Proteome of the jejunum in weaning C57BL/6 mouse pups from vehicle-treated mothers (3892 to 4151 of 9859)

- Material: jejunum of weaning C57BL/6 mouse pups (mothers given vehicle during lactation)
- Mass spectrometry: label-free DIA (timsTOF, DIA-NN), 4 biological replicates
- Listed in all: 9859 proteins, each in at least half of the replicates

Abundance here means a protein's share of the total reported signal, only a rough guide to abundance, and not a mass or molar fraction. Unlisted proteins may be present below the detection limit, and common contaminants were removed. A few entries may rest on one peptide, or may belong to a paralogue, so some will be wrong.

| Gene | Amount (ppm) |
| --- | --- |
| Mgat4a | 31 |
| Asf1a | 31 |
| Lamtor3 | 31 |
| Cdk9 | 31 |
| Trabd | 31 |
| Mrpl57 | 31 |
| Ttc27 | 31 |
| Ppp1r9b | 31 |
| Ctu1 | 31 |
| Elac2 | 31 |
| Gng11 | 31 |
| Rcor1 | 31 |
| Cox19 | 31 |
| Nrf1 | 31 |
| Bcl2l15 | 31 |
| Ppp2r5a | 31 |
| Pam | 31 |
| Esam | 31 |
| Gaa | 31 |
| Phactr4 | 31 |
| Baiap2l2 | 31 |
| Steap3 | 31 |
| Phrf1 | 31 |
| Dhx37 | 31 |
| Flad1 | 31 |
| Pithd1 | 31 |
| Acnat1 | 31 |
| Nsa2 | 31 |
| Mrpl34 | 31 |
| Stx5 | 31 |
| Tamm41 | 31 |
| Spns1 | 31 |
| Scarb1 | 31 |
| Cd2bp2 | 31 |
| Msto1 | 31 |
| Gm55359 | 31 |
| Wdr48 | 31 |
| Mpst | 31 |
| Prim1 | 31 |
| Trmt1l | 31 |
| Ranbp9 | 31 |
| Slc6a6 | 31 |
| Wdr11 | 31 |
| Ighm | 31 |
| Rheb | 31 |
| Cks2 | 31 |
| Vamp5 | 31 |
| Macrod1 | 31 |
| Trappc1 | 31 |
| Dab2ip | 31 |
| Pstpip2 | 31 |
| Wdr13 | 31 |
| Entpd7 | 31 |
| Nfkb1 | 31 |
| Rp2 | 31 |
| Anks1a | 31 |
| Rnaseh2a | 31 |
| Cnot10 | 31 |
| Tha1 | 30 |
| Tut7 | 30 |
| Pak4 | 30 |
| Oga | 30 |
| Htt | 30 |
| Ano10 | 30 |
| Crlf3 | 30 |
| Iap | 30 |
| Slc9a1 | 30 |
| Pih1d1 | 30 |
| Fnbp1 | 30 |
| Rrp15 | 30 |
| Cdkn2aipnl | 30 |
| Clca3a1 | 30 |
| Pawr | 30 |
| Rnf7 | 30 |
| Hars2 | 30 |
| Sts | 30 |
| Rbbp9 | 30 |
| Txn2 | 30 |
| Pcdha7 | 30 |
| Miga2 | 30 |
| Stambp | 30 |
| Dph2 | 30 |
| Igkv6-15 | 30 |
| Lgi1 | 30 |
| Stk3 | 30 |
| Nat8 | 30 |
| Pygm | 30 |
| Ccdc124 | 30 |
| Mta1 | 30 |
| Slc44a2 | 30 |
| Tns3 | 30 |
| Ube2h | 30 |
| Znf622 | 30 |
| Tk1 | 30 |
| Atp8a1 | 30 |
| Pgam5 | 30 |
| Pola2 | 30 |
| Thumpd3 | 30 |
| Kiaa2013 | 30 |
| Dda1 | 30 |
| Aqp4 | 30 |
| Rab4b | 30 |
| Tnks1bp1 | 30 |
| Gm2a | 30 |
| Man2c1 | 30 |
| Vcpip1 | 30 |
| Ankhd1 | 30 |
| Tmod1 | 30 |
| Dhx30 | 30 |
| Mettl9 | 30 |
| Cwc27 | 30 |
| Atg5 | 30 |
| Cdc123 | 30 |
| Uqcc2 | 30 |
| Akap7 | 30 |
| Usp24 | 30 |
| Ghrl | 30 |
| Clpb | 30 |
| Dtd1 | 30 |
| Irgm2 | 30 |
| Ugt2a3 | 30 |
| Usp19 | 30 |
| Ptk2b | 30 |
| Rabl3 | 30 |
| Ptbp2 | 30 |
| Asb6 | 30 |
| Dach1 | 30 |
| Hectd1 | 30 |
| Slc35e2a | 30 |
| Trim47 | 30 |
| Cc2d1b | 30 |
| Znf326 | 30 |
| Plcb4 | 30 |
| Casz1 | 30 |
| Ric8a | 30 |
| Anapc5 | 30 |
| Syt1 | 30 |
| Rnf14 | 30 |
| Fastkd2 | 30 |
| Washc3 | 30 |
| Ppp3cb | 30 |
| Smpdl3a | 29 |
| Kctd12b | 29 |
| Egfr | 29 |
| Eln | 29 |
| Ank1 | 29 |
| Thyn1 | 29 |
| Slc39a7 | 29 |
| Q9CYS6 | 29 |
| Vps39 | 29 |
| Thbd | 29 |
| Gtf3c3 | 29 |
| Frk | 29 |
| Adam17 | 29 |
| Tor1a | 29 |
| Flot2 | 29 |
| Btnl1 | 29 |
| Mki67 | 29 |
| Cstf3 | 29 |
| Qsox1 | 29 |
| Abcc3 | 29 |
| Cwc15 | 29 |
| Nifk | 29 |
| Kdsr | 29 |
| Mtnd4 | 29 |
| Slc25a17 | 29 |
| Erc1 | 29 |
| Ints6 | 29 |
| Brd2 | 29 |
| Crmp1 | 29 |
| Nelfb | 29 |
| Daam1 | 29 |
| Tubgcp3 | 29 |
| Aak1 | 29 |
| Tle4 | 29 |
| Arhgap18 | 29 |
| Utp15 | 29 |
| Lrrc8a | 29 |
| Cyba | 29 |
| Golga5 | 29 |
| Mnat1 | 29 |
| Vkorc1l1 | 29 |
| Cfd | 29 |
| Myo7a | 29 |
| Snip1 | 29 |
| Rrs1 | 29 |
| Csnk1g3 | 29 |
| Klhl9 | 29 |
| Oas2 | 29 |
| Rabggtb | 29 |
| Cwh43 | 29 |
| Tfip11 | 29 |
| Dhx36 | 29 |
| Gatad1 | 29 |
| Lemd3 | 29 |
| Mxra8 | 29 |
| Lpar1 | 29 |
| Diablo | 29 |
| Nubp2 | 29 |
| C4bpa | 29 |
| Stxbp5 | 29 |
| Dcaf7 | 29 |
| Siae | 29 |
| Cldn7 | 29 |
| Kif3b | 29 |
| Pik3c2a | 29 |
| Gtf3c4 | 29 |
| Tmc5 | 29 |
| Trim56 | 29 |
| Polr3c | 29 |
| Bcl10 | 29 |
| Gtf2a1 | 29 |
| Pld4 | 29 |
| Vdr | 29 |
| Dock9 | 29 |
| Ncf2 | 29 |
| Cdkn2aip | 28 |
| Os9 | 28 |
| Dhx29 | 28 |
| Chga | 28 |
| Vcan | 28 |
| Arfgef2 | 28 |
| Atxn2 | 28 |
| Pak1ip1 | 28 |
| Prune1 | 28 |
| Col4a3 | 28 |
| Stab1 | 28 |
| Rabl6 | 28 |
| Adap1 | 28 |
| Ovca2 | 28 |
| Exoc5 | 28 |
| Acsl4 | 28 |
| Tbl1xr1 | 28 |
| Mboat7 | 28 |
| Dnaaf5 | 28 |
| Otulin | 28 |
| Lemd2 | 28 |
| Mocs3 | 28 |
| Nexn | 28 |
| Fahd2a | 28 |
| Pars2 | 28 |
| Pcid2 | 28 |
| Drap1 | 28 |
| Tex10 | 28 |
| Opa3 | 28 |
| Slc30a1 | 28 |
| Rufy3 | 28 |
| Frmd8 | 28 |
| Agpat3 | 28 |
| Ambp | 28 |
| Kcnk10 | 28 |
| Q8C5K5 | 28 |
| Syngr2 | 28 |
| Atxn7l3b | 28 |
| Thtpa | 28 |
| Akap13 | 28 |
| Wdr97 | 28 |
| Rad23a | 28 |
| Cyp2c68 | 28 |
| Med31 | 28 |